== Protein content of human adamantinomatous craniopharyngioma tissue [1-257 of 3609] ==

Adamantinomatous craniopharyngioma is a benign but locally aggressive epithelial tumour of the sellar region, thought to arise from embryonic remnants of the pituitary anlage. It typically adheres to and invades surrounding brain and pituitary tissue. Frozen surgical specimens from several patients were digested and analysed by label-free mass spectrometry.

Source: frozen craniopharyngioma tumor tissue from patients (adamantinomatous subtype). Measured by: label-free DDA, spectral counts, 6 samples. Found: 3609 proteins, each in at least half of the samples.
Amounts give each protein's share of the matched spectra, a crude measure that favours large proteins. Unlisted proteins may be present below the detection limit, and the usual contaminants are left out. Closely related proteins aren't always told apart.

1. ACTG1, Actin, cytoplasmic 2 | 15000 ppm
2. KRT19, Keratin, type I cytoskeletal 19 | 13000 ppm
3. ALB, Albumin | 12000 ppm
4. COL6A3, Collagen alpha-3(VI) chain | 11000 ppm
5. FGB, Fibrinogen beta chain | 10000 ppm
6. GFAP, Glial fibrillary acidic protein | 10000 ppm
7. ANXA2, Annexin A2 | 10000 ppm
8. PLEC, Plectin | 9900 ppm
9. MYH9, Myosin-9 | 8400 ppm
10. VIM, Vimentin | 7900 ppm
11. H4C1, Histone H4 | 7600 ppm
12. AHNAK, Neuroblast differentiation-associated protein AHNAK | 6600 ppm
13. TUBB, Tubulin beta chain | 6200 ppm
14. GH1, Somatotropin | 5600 ppm, found in 5 of 6
15. SPTAN1, Spectrin alpha chain, non-erythrocytic 1 | 5500 ppm
16. DSP, Desmoplakin | 5300 ppm
17. FLNA, Filamin-A | 5000 ppm
18. ANXA1, Annexin A1 | 4900 ppm
19. HSPG2, Basement membrane-specific heparan sulfate proteoglycan core protein | 4900 ppm
20. HBA1, Hemoglobin subunit alpha | 4900 ppm
21. SPTBN1, Spectrin beta chain, non-erythrocytic 1 | 4800 ppm
22. CLTC, Clathrin heavy chain 1 | 4700 ppm
23. FGA, Fibrinogen alpha chain | 4600 ppm
24. TUBA1C, Tubulin alpha-1C chain | 4600 ppm
25. ATP5F1B, ATP synthase F(1) complex subunit beta, mitochondrial | 4500 ppm
26. FGG, Fibrinogen gamma chain | 4400 ppm
27. HBB, Hemoglobin subunit beta | 4300 ppm
28. ANXA6, Annexin A6 | 4300 ppm
29. ATP5F1A, ATP synthase F(1) complex subunit alpha, mitochondrial | 4300 ppm
30. DYNC1H1, Cytoplasmic dynein 1 heavy chain 1 | 4000 ppm
31. ACTN4, Alpha-actinin-4 | 3900 ppm
32. FN1, Fibronectin | 3700 ppm
33. COL6A1, Collagen alpha-1(VI) chain | 3600 ppm
34. KRT8, Keratin, type II cytoskeletal 8 | 3500 ppm
35. H2BC11, Histone H2B type 1-J | 3500 ppm
36. ANXA5, Annexin A5 | 3300 ppm
37. GAPDH, Glyceraldehyde-3-phosphate dehydrogenase | 3100 ppm
38. LMNA, Prelamin-A/C | 3100 ppm
39. PKM, Pyruvate kinase PKM | 2800 ppm
40. VCP, Transitional endoplasmic reticulum ATPase | 2700 ppm
41. TNC, Tenascin | 2700 ppm
42. ATP1A1, Sodium/potassium-transporting ATPase subunit alpha-1 | 2700 ppm
43. PRKDC, DNA-dependent protein kinase catalytic subunit | 2700 ppm
44. HADHA, Trifunctional enzyme subunit alpha, mitochondrial | 2700 ppm
45. HNRNPA2B1, Heterogeneous nuclear ribonucleoproteins A2/B1 | 2500 ppm
46. MSN, Moesin | 2500 ppm
47. C3, Complement C3 | 2400 ppm
48. HSPA5, Endoplasmic reticulum chaperone BiP | 2400 ppm
49. P0DOX5, Immunoglobulin gamma-1 heavy chain | 2400 ppm
50. PRL, Prolactin | 2400 ppm, found in 5 of 6
51. HSP90B1, Endoplasmin | 2300 ppm
52. COL6A2, Collagen alpha-2(VI) chain | 2300 ppm
53. LAMC1, Laminin subunit gamma-1 | 2300 ppm
54. FLNB, Filamin-B | 2200 ppm
55. IQGAP1, Ras GTPase-activating-like protein IQGAP1 | 2200 ppm
56. LAMA5, Laminin subunit alpha-5 | 2200 ppm
57. LAMB2, Laminin subunit beta-2 | 2200 ppm
58. TGFBI, Transforming growth factor-beta-induced protein ig-h3 | 2200 ppm
59. ENO1, Alpha-enolase | 2200 ppm
60. HSPA8, Heat shock cognate 71 kDa protein | 2200 ppm
61. HSPA1A, Heat shock 70 kDa protein 1A | 2200 ppm
62. TGM2, Protein-glutamine gamma-glutamyltransferase 2 | 2100 ppm
63. COL12A1, Collagen alpha-1(XII) chain | 2100 ppm
64. ACTA2, Actin, aortic smooth muscle | 2000 ppm
65. HSPD1, 60 kDa heat shock protein, mitochondrial | 2000 ppm
66. PDIA3, Protein disulfide-isomerase A3 | 2000 ppm
67. GSN, Gelsolin | 2000 ppm
68. TLN1, Talin-1 | 1900 ppm
69. FBN1, Fibrillin-1 | 1900 ppm
70. SLC25A5, ADP/ATP translocase 2 | 1900 ppm
71. LGALS1, Galectin-1 | 1900 ppm
72. ANXA4, Annexin A4 | 1900 ppm
73. HNRNPM, Heterogeneous nuclear ribonucleoprotein M | 1800 ppm
74. MYOF, Myoferlin | 1800 ppm
75. ACO2, Aconitate hydratase, mitochondrial | 1800 ppm
76. TF, Serotransferrin | 1800 ppm
77. CANX, Calnexin | 1800 ppm
78. RPN1, Dolichyl-diphosphooligosaccharide--protein glycosyltransferase subunit 1 | 1700 ppm
79. POSTN, Periostin | 1700 ppm
80. HSPA9, Stress-70 protein, mitochondrial | 1700 ppm
81. MYH10, Myosin-10 | 1700 ppm
82. ACTN1, Alpha-actinin-1 | 1700 ppm
83. P4HB, Protein disulfide-isomerase | 1700 ppm
84. LAMA2, Laminin subunit alpha-2 | 1700 ppm
85. VDAC1, Non-selective voltage-gated ion channel VDAC1 | 1700 ppm
86. LMNB2, Lamin-B2 | 1700 ppm
87. HSP90AB1, Heat shock protein HSP 90-beta | 1600 ppm
88. EEF1A1, Elongation factor 1-alpha 1 | 1600 ppm
89. MACROH2A1, Core histone macro-H2A.1 | 1600 ppm
90. APOA1, Apolipoprotein A-I | 1600 ppm
91. EEF2, Elongation factor 2 | 1500 ppm
92. PPIA, Peptidyl-prolyl cis-trans isomerase A | 1500 ppm
93. GANAB, Neutral alpha-glucosidase AB | 1500 ppm
94. HNRNPA3, Heterogeneous nuclear ribonucleoprotein A3 | 1500 ppm
95. LRPPRC, Leucine-rich PPR motif-containing protein, mitochondrial | 1500 ppm
96. LUM, Lumican | 1500 ppm
97. TUBA1B, Tubulin alpha-1B chain | 1500 ppm
98. MDH2, Malate dehydrogenase, mitochondrial | 1500 ppm
99. PRPF8, Pre-mRNA-processing-splicing factor 8 | 1500 ppm
100. HNRNPK, Heterogeneous nuclear ribonucleoprotein K | 1500 ppm
101. DPYSL2, Dihydropyrimidinase-related protein 2 | 1400 ppm
102. JUP, Junction plakoglobin | 1400 ppm
103. MAOB, Amine oxidase [flavin-containing] B | 1400 ppm
104. DHX9, ATP-dependent RNA helicase A | 1400 ppm
105. YWHAE, 14-3-3 protein epsilon | 1400 ppm
106. PRELP, Prolargin | 1400 ppm
107. HNRNPR, Heterogeneous nuclear ribonucleoprotein R | 1400 ppm
108. NUMA1, Nuclear mitotic apparatus protein 1 | 1400 ppm
109. HK1, Hexokinase-1 | 1400 ppm
110. PRDX1, Peroxiredoxin-1 | 1300 ppm
111. FREM2, FRAS1-related extracellular matrix protein 2 | 1300 ppm, found in 4 of 6
112. DDX17, Probable ATP-dependent RNA helicase DDX17 | 1300 ppm
113. ACADVL, Very long-chain specific acyl-CoA dehydrogenase, mitochondrial | 1300 ppm
114. P0DOX7, Immunoglobulin kappa light chain | 1300 ppm
115. H2AC4, Histone H2A type 1-B/E | 1300 ppm
116. XRCC6, X-ray repair cross-complementing protein 6 | 1300 ppm
117. PLG, Plasminogen | 1300 ppm
118. VTN, Vitronectin | 1300 ppm
119. HNRNPC, Heterogeneous nuclear ribonucleoproteins C1/C2 | 1300 ppm
120. PPIB, Peptidyl-prolyl cis-trans isomerase B | 1300 ppm
121. HSPB1, Heat shock protein beta-1 | 1300 ppm
122. RPS3, Small ribosomal subunit protein uS3 | 1300 ppm
123. PGK1, Phosphoglycerate kinase 1 | 1300 ppm
124. CALR, Calreticulin | 1300 ppm
125. OGDH, 2-oxoglutarate dehydrogenase complex component E1 | 1200 ppm
126. GNAI2, Guanine nucleotide-binding protein G(i) subunit alpha-2 | 1200 ppm
127. RPN2, Dolichyl-diphosphooligosaccharide--protein glycosyltransferase subunit 2 | 1200 ppm
128. LTF, Lactotransferrin | 1200 ppm
129. HSP90AA1, Heat shock protein HSP 90-alpha | 1200 ppm
130. CTNND1, Catenin delta-1 | 1200 ppm
131. MYH14, Myosin-14 | 1200 ppm
132. HNRNPH1, Heterogeneous nuclear ribonucleoprotein H | 1200 ppm
133. SNRNP200, U5 small nuclear ribonucleoprotein 200 kDa helicase | 1200 ppm
134. ITGB4, Integrin beta-4 | 1200 ppm
135. HADHB, Trifunctional enzyme subunit beta, mitochondrial | 1100 ppm
136. MATR3, Matrin-3 | 1100 ppm
137. CTSD, Cathepsin D | 1100 ppm
138. TUFM, Elongation factor Tu, mitochondrial | 1100 ppm
139. HNRNPU, Heterogeneous nuclear ribonucleoprotein U | 1100 ppm
140. XRCC5, X-ray repair cross-complementing protein 5 | 1100 ppm
141. GLUD1, Glutamate dehydrogenase 1, mitochondrial | 1100 ppm
142. ATP2A2, Sarcoplasmic/endoplasmic reticulum calcium ATPase 2 | 1100 ppm
143. NID1, Nidogen-1 | 1100 ppm
144. CRYAB, Alpha-crystallin B chain | 1100 ppm
145. ILF3, Interleukin enhancer-binding factor 3 | 1100 ppm
146. BGN, Biglycan | 1100 ppm
147. IMMT, MICOS complex subunit MIC60 | 1100 ppm
148. NDUFS1, NADH-ubiquinone oxidoreductase 75 kDa subunit, mitochondrial | 1100 ppm
149. CLU, Clusterin | 1100 ppm
150. MACROH2A2, Core histone macro-H2A.2 | 1100 ppm
151. IDH2, Isocitrate dehydrogenase [NADP], mitochondrial | 1100 ppm
152. COL14A1, Collagen alpha-1(XIV) chain | 1100 ppm
153. MYL12A, Myosin regulatory light chain 12A | 1100 ppm
154. APOB, Apolipoprotein B-100 | 1100 ppm
155. S100A11, Protein S100-A11 | 1100 ppm
156. KRT18, Keratin, type I cytoskeletal 18 | 1100 ppm
157. NCL, Nucleolin | 1100 ppm
158. LAMB1, Laminin subunit beta-1 | 1100 ppm
159. VDAC2, Non-selective voltage-gated ion channel VDAC2 | 1000 ppm
160. GNB1, Guanine nucleotide-binding protein G(I)/G(S)/G(T) subunit beta-1 | 1000 ppm
161. COL4A2, Collagen alpha-2(IV) chain | 1000 ppm
162. CYB5R3, NADH-cytochrome b5 reductase 3 | 1000 ppm
163. EPHX1, Epoxide hydrolase 1 | 1000 ppm
164. MYO1C, Unconventional myosin-Ic | 1000 ppm
165. ALDH7A1, Alpha-aminoadipic semialdehyde dehydrogenase | 1000 ppm
166. LRP1, Prolow-density lipoprotein receptor-related protein 1 | 1000 ppm
167. HNRNPUL2, Heterogeneous nuclear ribonucleoprotein U-like protein 2 | 1000 ppm
168. VCL, Vinculin | 1000 ppm
169. SND1, Staphylococcal nuclease domain-containing protein 1 | 1000 ppm
170. KTN1, Kinectin | 1000 ppm
171. A2M, Alpha-2-macroglobulin | 1000 ppm
172. SLC25A12, Electrogenic aspartate/glutamate antiporter SLC25A12, mitochondrial | 1000 ppm
173. NID2, Nidogen-2 | 1000 ppm
174. CKAP4, Cytoskeleton-associated protein 4 | 1000 ppm
175. PHB2, Prohibitin-2 | 990 ppm
176. COL7A1, Collagen alpha-1(VII) chain | 990 ppm
177. UQCRC1, Cytochrome b-c1 complex subunit 1, mitochondrial | 980 ppm
178. LAMB3, Laminin subunit beta-3 | 980 ppm, found in 5 of 6
179. CCT3, T-complex protein 1 subunit gamma | 970 ppm
180. RPS27A, Ubiquitin-ribosomal protein eS31 fusion protein | 970 ppm
181. AP2A1, AP-2 complex subunit alpha-1 | 970 ppm
182. AGRN, Agrin | 960 ppm
183. PRDX2, Peroxiredoxin-2 | 960 ppm
184. SLC25A3, Solute carrier family 25 member 3 | 960 ppm
185. S100A10, Protein S100-A10 | 960 ppm
186. LMNB1, Lamin-B1 | 960 ppm
187. UBA1, Ubiquitin-like modifier-activating enzyme 1 | 960 ppm
188. TKT, Transketolase | 950 ppm
189. MAP1B, Microtubule-associated protein 1B | 950 ppm
190. SERPINC1, Antithrombin-III | 950 ppm
191. RPS8, Small ribosomal subunit protein eS8 | 950 ppm
192. SERPINA3, Alpha-1-antichymotrypsin | 940 ppm
193. CAND1, Cullin-associated NEDD8-dissociated protein 1 | 940 ppm
194. RPL4, Large ribosomal subunit protein uL4 | 930 ppm
195. SLC25A11, Mitochondrial 2-oxoglutarate/malate carrier protein | 930 ppm
196. ITGB1, Integrin beta-1 | 930 ppm
197. HYOU1, Hypoxia up-regulated protein 1 | 920 ppm
198. YWHAZ, 14-3-3 protein zeta/delta | 910 ppm
199. GSTP1, Glutathione S-transferase P | 910 ppm
200. ITGA6, Integrin alpha-6 | 910 ppm
201. SLC25A4, ADP/ATP translocase 1 | 910 ppm
202. MYL6, Myosin light polypeptide 6 | 900 ppm
203. C4A, Complement C4-A | 890 ppm
204. NNT, NAD(P) transhydrogenase, mitochondrial | 890 ppm
205. PYGB, Glycogen phosphorylase, brain form | 880 ppm
206. SLC4A1, Band 3 anion transport protein | 880 ppm
207. COPA, Coatomer subunit alpha | 880 ppm
208. ALDOA, Fructose-bisphosphate aldolase A | 880 ppm
209. CCT8, T-complex protein 1 subunit theta | 870 ppm
210. SFPQ, Splicing factor, proline- and glutamine-rich | 870 ppm
211. RACK1, Small ribosomal subunit protein RACK1 | 870 ppm
212. COL18A1, Collagen alpha-1(XVIII) chain | 870 ppm
213. SDHA, Succinate dehydrogenase [ubiquinone] flavoprotein subunit, mitochondrial | 870 ppm
214. SOD2, Superoxide dismutase [Mn], mitochondrial | 870 ppm
215. CTNNA1, Catenin alpha-1 | 860 ppm
216. RPS2, Small ribosomal subunit protein uS5 | 860 ppm
217. PKP1, Plakophilin-1 | 860 ppm, found in 5 of 6
218. ESYT1, Extended synaptotagmin-1 | 850 ppm
219. VAT1, Synaptic vesicle membrane protein VAT-1 homolog | 850 ppm
220. RPL7, Large ribosomal subunit protein uL30 | 850 ppm
221. CALM1, Calmodulin-1 | 850 ppm
222. LAMA3, Laminin subunit alpha-3 | 840 ppm, found in 5 of 6
223. COL1A1, Collagen alpha-1(I) chain | 840 ppm
224. ECHS1, Enoyl-CoA hydratase, mitochondrial | 830 ppm
225. TPI1, Triosephosphate isomerase | 830 ppm
226. ALDH2, Aldehyde dehydrogenase, mitochondrial | 830 ppm
227. HNRNPD, Heterogeneous nuclear ribonucleoprotein D0 | 820 ppm
228. RPS4X, Small ribosomal subunit protein eS4, X isoform | 820 ppm
229. PRDX5, Peroxiredoxin-5, mitochondrial | 820 ppm
230. PCYOX1, Prenylcysteine oxidase 1 | 820 ppm
231. PTBP1, Polypyrimidine tract-binding protein 1 | 820 ppm
232. PDIA6, Protein disulfide-isomerase A6 | 820 ppm
233. FTL, Ferritin light chain | 810 ppm
234. SF3B1, Splicing factor 3B subunit 1 | 810 ppm
235. HNRNPA1, Heterogeneous nuclear ribonucleoprotein A1 | 810 ppm
236. APOE, Apolipoprotein E | 810 ppm
237. FTH1, Ferritin heavy chain | 800 ppm
238. SLC25A24, Mitochondrial adenyl nucleotide antiporter SLC25A24 | 790 ppm
239. GPD2, Glycerol-3-phosphate dehydrogenase, mitochondrial | 790 ppm
240. CCT2, T-complex protein 1 subunit beta | 790 ppm
241. CFH, Complement factor H | 780 ppm
242. CFL1, Cofilin-1 | 780 ppm
243. AP2B1, AP-2 complex subunit beta | 780 ppm
244. PHB1, Prohibitin 1 | 770 ppm
245. CPE, Carboxypeptidase E | 770 ppm, found in 5 of 6
246. F2, Prothrombin | 760 ppm
247. RPS3A, Small ribosomal subunit protein eS1 | 760 ppm
248. C9, Complement component C9 | 750 ppm
249. HNRNPDL, Heterogeneous nuclear ribonucleoprotein D-like | 750 ppm
250. CYFIP1, Cytoplasmic FMR1-interacting protein 1 | 750 ppm
251. ATP5PD, ATP synthase peripheral stalk subunit d, mitochondrial | 750 ppm
252. H1-0, Histone H1.0 | 750 ppm
253. DDOST, Dolichyl-diphosphooligosaccharide--protein glycosyltransferase 48 kDa subunit | 750 ppm
254. GOT2, Aspartate aminotransferase, mitochondrial | 750 ppm
255. UQCRC2, Cytochrome b-c1 complex subunit 2, mitochondrial | 750 ppm
256. MYO6, Unconventional myosin-VI | 750 ppm
257. PDIA4, Protein disulfide-isomerase A4 | 750 ppm

Values are each protein's percentage share of the spectra, not absolute amounts. Epithelial keratins (KRT19, KRT8), desmoplakin and annexins are among the more abundant proteins alongside cytoskeletal proteins, consistent with an epithelial tumour. Albumin, fibrinogen chains and haemoglobin show that the resected tissue carries blood, and GFAP, growth hormone (GH1) and prolactin indicate admixed glial and pituitary tissue from the tumour margin. Collagen VI, perlecan (HSPG2), tenascin and fibronectin point to abundant extracellular matrix.